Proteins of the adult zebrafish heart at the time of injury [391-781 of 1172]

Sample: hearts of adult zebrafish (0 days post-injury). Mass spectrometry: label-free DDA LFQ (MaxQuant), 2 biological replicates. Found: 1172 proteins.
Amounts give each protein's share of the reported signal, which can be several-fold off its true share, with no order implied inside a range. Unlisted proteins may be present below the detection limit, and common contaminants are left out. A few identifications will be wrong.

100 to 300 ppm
A0A0R4IC54; A0A0R4IP30; Short/branched chain specific acyl-CoA dehydrogenase, mitochondrial (acadsb); Acyl-CoA thioesterase 20 (acot20); Adenylosuccinate synthetase isozyme 1 (adss1); adenosylhomocysteinase (ahcy); aldh1a2; Acidic leucine-rich nuclear phosphoprotein 32 family member E (anp32e); anxa13; Apolipoprotein A-IV b, tandem duplicate 2 (apoa4b.2); Apolipoprotein Eb (apoeb); Sodium/potassium-transporting ATPase subunit alpha (atp1a3a); Atypical kinase COQ8A, mitochondrial (coq8a); Copine-3 (cpne1).
Carnitine O-acetyltransferase (crata); Dynamin-1-like protein (dnm1l); Elongation factor 1-alpha (eef1a1a); Elongation factor 1-gamma (eef1g); EH domain-containing protein 2b (ehd2b); Prothrombin (f2); FUN14 domain-containing protein 2 (fundc2); 2-amino-3-ketobutyrate coenzyme A ligase, mitochondrial (gcat); Gelsolin (gsna); Heat shock protein HSP 90-alpha 1 (hsp90a.1); Isocitrate dehydrogenase [NAD] subunit, mitochondrial (idh3g); Lamin-B2 (lmnb2); Metaxin-2 (mtx2); Myosin, heavy chain 10, non-muscle (myh10).
ndufa12; Cytochrome c oxidase subunit NDUFA4 (ndufa4); ndufb10; NADH dehydrogenase [ubiquinone] 1 beta subcomplex subunit 8, mitochondrial (ndufb8); NADH dehydrogenase [ubiquinone] iron-sulfur protein 8, mitochondrial (ndufs8a); Nipsnap homolog 3A (C. elegans) (nipsnap3a); obscnb; Dihydrolipoamide acetyltransferase component of pyruvate dehydrogenase complex (pdhx); pdlim1; ATP-dependent 6-phosphofructokinase (pfkla); ATP-dependent 6-phosphofructokinase (pfkpa); ppp1cb; Ras-related protein Rap-1b (rap1b); All-trans-retinol 13,14-reductase (retsat).
Large ribosomal subunit protein eL6 (rpl6); Small ribosomal subunit protein uS15 (rps13); Small ribosomal subunit protein uS7 (rps5); Small ribosomal subunit protein eS8 (rps8); Protein S100 (s100a10b); Succinate dehydrogenase [ubiquinone] iron-sulfur subunit, mitochondrial (sdhb); SERPINE1 mRNA-binding protein 1 isoform X1 (serbp1a); SET nuclear proto-oncogene a (seta); si:ch211-212c13.10; si:ch211-270n8.1; Si:dkey-164f24.2 (si:dkey-164f24.2); Small muscular protein (smpx); Supervillin a (svila); Troponin C, slow skeletal and cardiac muscles (tnnc1b).
14-3-3 protein zeta/delta (ywhaz); zgc:113340; Carnitine O-acetyltransferase (zgc:154046); zgc:77517; Zgc:85777 (zgc:85777).

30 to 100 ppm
A0A0G2KJA5; A0A0G2KKP3; A0A0G2KWP7; A0A0G2L2K5; A0A0G2L7M3; A0A0H2UKN4; A0A0R4IAD5; A0A0R4IDD1; A0A0R4IFC3; A0A0R4IFL5; A0A0R4IGN3; A0A0R4IHU9; A0A0R4IHV1; A0A0R4IPK3; A0A0R4IT72; A0A0R4IUE2; A0A0R4IVF6; A0A0R4IWD0; A0A0R4IWE1; A0A0R4IYU4; a2ml; Alpha-aminoadipic semialdehyde synthase, mitochondrial (aass); Isobutyryl-CoA dehydrogenase, mitochondrial (acad8); acot7; Long-chain-fatty-acid--CoA ligase (acsl1a).
Alpha-adducin (add1); Adducin 3 (gamma) a (add3a); adhfe1; Adenylosuccinate synthetase isozyme 2 (adss2); AFG3-like AAA ATPase 2 (afg3l2); aldh2.1; Arachidonate 5-lipoxygenase b, tandem duplicate 3 (alox5b.3); ank3a; Acidic leucine-rich nuclear phosphoprotein 32 family member A (anp32a); Annexin (anxa11b); Annexin (anxa3b); Annexin (anxa4); anxa5b; AP complex subunit beta (ap2b1); APC regulator of WNT-signaling pathway (apc); apom; apool; ADP-ribosylation factor (arf2b); Actin-related protein 2/3 complex subunit 4 (arpc4); Carotenoid-cleaving dioxygenase, mitochondrial (bco2a); Biphenyl hydrolase like (bphl); Basigin (bsg); Complement C5 (c5); Carbonic anhydrase (ca6); Calreticulin (calr3a).
Calcium/calmodulin-dependent protein kinase type II delta 1 chain (camk2d1); Adenylyl cyclase-associated protein (cap1); capn2a; Calpain small subunit 1b isoform X1 (capns1b); F-actin-capping protein subunit alpha (capza1b); F-actin-capping protein subunit beta (capzb); Calsequestrin (casq2); Catalase (cat); ccdc141; Chaperonin-containing TCP1, subunit 6A (zeta 1) (cct6a); T-complex protein 1 subunit theta (cct8); Tetraspanin (cd81a); Carboxylic ester hydrolase (ces3); Cholesteryl ester transfer protein (cetp); C3/C5 convertase (cfb); Chchd2l protein (chchd2); chchd6b; Chromodomain helicase DNA-binding protein 4b (chd4b); Cold-inducible RNA-binding protein A (cirbpa); cirbpb; CDGSH iron sulfur domain 1 (cisd1); clic2; cnp; Collagen alpha-2(I) chain isoform X1 (col1a2); Collagen alpha-2(VI) chain (col6a2).
comtd1; Coenzyme Q-binding protein COQ10 homolog B, mitochondrial (coq10b); coq3; Ubiquinone biosynthesis monooxygenase COQ6, mitochondrial (coq6); cpox; Cysteine-rich protein 2 (crip2); Crystallin, zeta (quinone reductase) (cryz); Cystatin-B (cst14a.1); Acyl-CoA-binding protein (dbi); dctn4; ddt; RNA helicase (ddx39ab); D-glutamate cyclase, mitochondrial (dglucy); Dehydrogenase/reductase (SDR family) member 1 (dhrs1); 2-oxoadipate dehydrogenase complex component E1 (dhtkd1); Dipeptidyl peptidase 3 (dpp3); Desmoplakin-B (dspb); ech1; eef2l2; ehd4; RNA helicase (eif4a1b); Eukaryotic translation initiation factor 5A-1 (eif5a); Protein 4.1 (epb41b); Epiplakin (eppk1); S-formylglutathione hydrolase (esd).
F1QEB3; f5; F6NHB2; Protein FAM136A (fam136a); Developmental arteries and neural crest EGF-like protein (fbln5); F-box only protein 2 (fbxo2); NADPH:adrenodoxin oxidoreductase, mitochondrial (fdxr); Fermitin family homolog 2 (fermt2); Four and a half LIM domains 2a (fhl2a); flncb; Flotillin (flot1b); gars; glud1a; Glycerate kinase (glyctk); GMP reductase (gmpr); Gnb1l protein (gnb1b); gpx4b; Maleylacetoacetate isomerase (gstz1); gyg1a; Glycogen [starch] synthase (gys1); Hyaluronan and proteoglycan link protein 1 (hapln1b); herc2; HIG1 domain family member 2A, mitochondrial (higd2a); histh1l; Heterogeneous nuclear ribonucleoprotein A0a (hnrnpa0a).
hnrnpa0b; Heterogeneous nuclear ribonucleoprotein A/B (hnrnpaba); hp1bp3; Hypoxanthine phosphoribosyltransferase (hprt1); hspa4b; hspg2; isoleucine--tRNA ligase (iars2); ighv1-4; Interleukin enhancer-binding factor 2 homolog (ilf2); Interleukin enhancer-binding factor 3 homolog (ilf3); Scaffold protein ILK (ilk); Inosine-5'-monophosphate dehydrogenase 2 (impdh2); iqgap1; Isochorismatase domain-containing protein 2 (isoc2); Inter-alpha-trypsin inhibitor heavy chain H3 (itih3a.2); kcnh6a; kng1; Importin subunit beta-1 (kpnb1); lama4; Cytosol aminopeptidase (lap3); Plastin-2 (lcp1); lgals3; Lamin B1 (lmnb1); Lon protease homolog, mitochondrial (lonp1); lpp.
lrrc15; lum; mcamb; Mitochondrial pyruvate carrier (mpc1); mpc2; NADH-ubiquinone oxidoreductase chain 2 (mt-nd2); S-methyl-5'-thioadenosine phosphorylase (mtap); Myotrophin (mtpn); Myosin light polypeptide 6 isoform X2 (myl6); Myosin regulatory light polypeptide 9b (myl9b); Nascent polypeptide-associated complex subunit alpha (naca); ndufa6; NADH dehydrogenase [ubiquinone] 1 alpha subcomplex subunit 8 (ndufa8); Acyl carrier protein (ndufab1b); NADH dehydrogenase [ubiquinone] 1 alpha subcomplex assembly factor 4 (ndufaf4); NADH dehydrogenase [ubiquinone] 1 beta subcomplex subunit 3 (ndufb3); NADH dehydrogenase [ubiquinone] 1 beta subcomplex subunit 4 (ndufb4); NADH dehydrogenase [ubiquinone] 1 beta subcomplex subunit 5, mitochondrial (ndufb5); ndufs6; NADH dehydrogenase [ubiquinone] iron-sulfur protein 7, mitochondrial (ndufs7); Omega-amidase NIT2 (nit2); NLR family member X1 (nlrx1); nme2b.2; Cytosolic purine 5'-nucleotidase (nt5c2a); 5'-nucleotidase, cytosolic II,-like 1 (nt5c2l1).
Paralemmin-1 (palm1b); Beta-parvin (parvb); Pericentrin (pcnt); Astrocytic phosphoprotein PEA-15 (pea15); Profilin (pfn2b); 6-phosphogluconate dehydrogenase, decarboxylating (pgd); Presequence protease, mitochondrial (pitrm1); Plasminogen (plg); Perilipin (plin3); Popeye domain-containing protein 1 (popdc1); ppib; Protein phosphatase 1 regulatory subunit 7 (ppp1r7); prdx6; Prolyl endopeptidase (prep); cAMP-dependent protein kinase (prkacab); Proteasome subunit alpha type (psma2a); Proteasome subunit alpha type (psma6a); Proteasome subunit alpha type (psma8); Proteasome subunit beta (psmb3); 26S proteasome regulatory subunit 4 (psmc1b); 26S proteasome regulatory subunit 6A isoform X1 (psmc3); 26S proteasome regulatory subunit 6B (psmc4); 26S proteasome regulatory subunit 10B (psmc6); 26S proteasome non-ATPase regulatory subunit 11A (psmd11a); Parvalbumin-2 (pvalb2).
small monomeric GTPase (rab11bb); rad23ab; RNA-binding motif protein 4.3 (rbm4.3); Plasma retinol-binding protein II (rbp4); Rho-related GTP-binding protein RhoA-D (rhoad/rhoac/rhoaa/…); rmdn1; Large ribosomal subunit protein uL5 (rpl11); Ribosomal protein L15 (rpl15); Large ribosomal subunit protein eL19 (rpl19); Large ribosomal subunit protein eL22 (rpl22); Large ribosomal subunit protein eL24 (rpl24); Large ribosomal subunit protein eL28 (rpl28); rpl3; Large ribosomal subunit protein eL30 (rpl30); Large ribosomal subunit protein uL18 (rpl5b); Large ribosomal subunit protein uL30 (rpl7); 40S ribosomal protein S12 (rps12); Small ribosomal subunit protein uS11 (rps14); Small ribosomal subunit protein uS8 (rps15a); Small ribosomal subunit protein uS9 (rps16); Small ribosomal subunit protein uS13 (rps18); Small ribosomal subunit protein eS19 (rps19); Small ribosomal subunit protein uS5 (rps2); 40S ribosomal protein S26 (rps26); Small ribosomal subunit protein eS28 (rps28).
rps3; Small ribosomal subunit protein eS1 (rps3a); Small ribosomal subunit protein eS4 (rps4x); Small ribosomal subunit protein uS4 (rps9); Ras suppressor protein 1 (rsu1); Reticulon (rtn1a); Reticulon (rtn3); Reticulon (rtn4a); s100v2; Succinate dehydrogenase cytochrome b560 subunit, mitochondrial (sdhc); Methanethiol oxidase (selenbp1); Septin (septin2); SERPINE1 mRNA-binding protein 1 isoform X1 (serbp1b); Alpha-1-antitrypsin precursor (serpina1); Antithrombin-III (serpinc1); SH3 domain-binding glutamate-rich protein (sh3bgr); si:ch1073-221c23.2; ATP synthase peripheral stalk subunit F6, mitochondrial (si:ch211-140m22.7); NACHT, LRR and PYD domains-containing protein 3-like (si:ch211-191a16.5); si:ch211-207i1.2; Si:ch211-288g17.4 (si:ch211-288g17.4); si:dkey-105h12.2; [histone H3]-lysine(4) N-trimethyltransferase (smyd1b); Succinate--CoA ligase [GDP-forming] subunit beta, mitochondrial (suclg2); Heterogeneous nuclear ribonucleoprotein Q (syncrip).
syncripl; Synemin (synm); Synaptopodin 2-like protein (synpo2lb); Transgelin (tagln); Mitochondrial import inner membrane translocase subunit Tim13 (timm13); Mitochondrial import inner membrane translocase subunit Tim8 A (timm8a); transketolase (tktb); Talin-2a (tln2a); tomm70a; Tubulin alpha chain (tuba1b); Ube2n protein (ube2na); Synaptic vesicle membrane protein VAT-1 homolog (vat1); vcanb; vesicle-fusing ATPase (vps4b); Tyrosine--tRNA ligase (yars2); 14-3-3 protein epsilon (ywhae2); 14-3-3 protein gamma-1 (ywhag1); Tyrosine 3-monooxygenase/tryptophan 5-monooxygenase activation protein, theta polypeptide a (ywhaqa); 14-3-3 protein theta (ywhaqb); Zinc finger homeobox protein 3 (zfhx3a); zgc:152945; zgc:162544; zgc:171759; zgc:86599.

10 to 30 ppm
A0A0G2KZ18; Aggrecan core protein (acana); Actinin, alpha 1 (actn1); Actin related protein 1, centractin (actr1b); ADP-ribosylarginine hydrolase (adprh); Betaine--homocysteine S-methyltransferase 1 (bhmt); Complement C3b.1 precursor (c3b.1); Caveolin (cav1); T-complex protein 1 subunit delta (cct4); MICOS complex subunit mic25a (chchd6a); Calponin (cnn1b); NADH-cytochrome b5 reductase (cyb5r3); Dynactin subunit 2 (dctn2); eef1b2; elavl1; ethe1; Protein FAM162B (fam162b); peptidylprolyl isomerase (fkbp1aa); Guanidinoacetate N-methyltransferase (gamt); Guanine nucleotide-binding protein G(o) subunit alpha (gnao1a); hmgcl; Endoplasmin (hsp90b1).
Inositol-1-monophosphatase (impa1); jupa; 28S ribosomal protein S36, mitochondrial (kgd4); Mitochondrial proton/calcium exchanger protein (letm1); LIM domain 7a (lmo7a); ADP-ribose glycohydrolase MACROD1 (macrod1); Large ribosomal subunit protein bL12m (mrpl12); Unconventional myosin-Ic (myo1c); NAD(P)H-hydrate epimerase (naxe); npepl1; Obg-like ATPase 1 (ola1); Palladin (palld); Palm2 and akap2 fusion (palm2akap2); Protein polybromo-1 (pbrm1l); Profilin (pfn1); Protein phosphatase 1 regulatory subunit 12A (ppp1r12a); prpf8; Proteasome subunit alpha type (psma4); RAB2A, member RAS oncogene family (rab2a); small monomeric GTPase (ralba); Large ribosomal subunit protein uL1 (rpl10a); Large ribosomal subunit protein eL14 (rpl14).
Large ribosomal subunit protein eL21 (rpl21); rpn1; Sorting and assembly machinery component 50 homolog B (samm50b); SH3 domain-binding glutamic acid-rich-like protein (sh3bgrl); Activated RNA polymerase II transcriptional coactivator p15 (sub1b); TAR DNA-binding protein 43 (tardbpa); Transferrin receptor protein 1 (tfr1a); tmod2; Tetratricopeptide repeat protein 19, mitochondrial (ttc19); Vesicle-associated membrane protein 3 (vamp3); Small ribosomal subunit protein eS17 (zgc:114188); Zyxin (zyx).